Quinoline

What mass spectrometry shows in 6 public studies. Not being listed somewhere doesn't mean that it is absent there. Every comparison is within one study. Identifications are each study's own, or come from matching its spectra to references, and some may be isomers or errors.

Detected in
* urine (Homo sapiens)	2 studies
* pancreas (Homo sapiens)	1 study
* feces (Homo sapiens)	1 study
* liver (Mus musculus)	1 study

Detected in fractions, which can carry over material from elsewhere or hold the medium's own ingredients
* cultured cells, culture medium (Eggerthella lenta)	1 study

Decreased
* last week before death vs more than 12 weeks before death [urine of patients with lung cancer]: 1.9× (n=26)